**Ubiquinol-cytochrome c reductase complex assembly factor 1 (Uqcc1) in Rattus norvegicus**

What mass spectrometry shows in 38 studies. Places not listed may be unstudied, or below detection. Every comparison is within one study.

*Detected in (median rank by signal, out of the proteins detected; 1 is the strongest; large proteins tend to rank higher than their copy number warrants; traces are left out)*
  glomerulus  no. 970 of 6200 (1 study)
  heart left ventricle  no. 1200 of 3300 (4 studies, 940 to 1600)
  heart  no. 1400 of 4400 (7 studies, 650 to 2300)
  R28 cells  no. 1500 of 4200 (1 study)
  cerebral cortex  no. 1400 of 3900 (1 study)
  kidney tubules  no. 1800 of 5900 (1 study)
  INS-1E cells  no. 2400 of 10000 (1 study)
  cultured neuronal cells  no. 2000 of 6300 (1 study)
  right ventricle  no. 2000 of 5300 (1 study)
  left ventricle  no. 2000 of 5400 (1 study)
  atrial cardiomyocytes  no. 2200 of 4400 (1 study)
  right atrium  no. 2600 of 5700 (1 study)
  hippocampus  no. 2900 of 6800 (4 studies, 2000 to 4400)
  left atrium  no. 2700 of 5600 (1 study)
  liver  no. 2300 of 4100 (3 studies, 2300 to 2700)
  medial prefrontal cortex  no. 2600 of 4500 (1 study)
  kidney  no. 3400 of 7600 (2 studies, 3000 to 3800)
  oligodendrocyte precursor cells  no. 2300 of 3400 (1 study)
  INS-1 cells  no. 2900 of 5000 (1 study)
  neurointermediate lobe of pituitary  no. 3500 of 7000 (1 study)
  spinal cord  no. 3500 of 6700 (2 studies, 3300 to 3700)
  spermatocytes  no. 2900 of 4300 (1 study)
  frontal cortex  no. 3400 of 5800 (2 studies, 2900 to 4000)
  medial amygdala  no. 3100 of 4500 (1 study)
  bone marrow mesenchymal stromal cells  no. 3900 of 7300 (1 study)
  primitive heart tube  no. 4400 of 7100 (1 study)
  NR8383 cells  no. 4200 of 6000 (1 study)
  heart primordium  no. 4800 of 7200 (1 study)

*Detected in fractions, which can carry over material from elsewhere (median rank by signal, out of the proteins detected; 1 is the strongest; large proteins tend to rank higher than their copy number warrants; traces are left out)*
  INS-1E cells, membranes  no. 1000 of 9300 (1 study)
  INS-1E cells, nucleus  no. 1700 of 9300 (1 study)

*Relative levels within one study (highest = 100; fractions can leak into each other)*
  fractions of INS-1E cells: membranes 100, nucleus 64, whole 36

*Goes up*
  angiotumoroids of primary rat breast tumor cells co-cultured with adipose-derived microvascular fragments in low-attachment culture vs spheroids of rat adipose-derived microvascular fragments grown in low-attachment culture | angiotumoroid (tumor cells plus microvascular fragments) vs microvascular fragment spheroid | 1.5x (n=4)

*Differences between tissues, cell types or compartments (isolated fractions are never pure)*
  Rattus norvegicus INS-1E cells | membrane fraction vs total lysate | 2.3x higher (n=3)
  Rattus norvegicus INS-1E cells | nucleus vs total lysate | 1.7x higher (n=3)
  heart tissue of rats | right atrium vs right ventricle | 1.7x lower (n=3)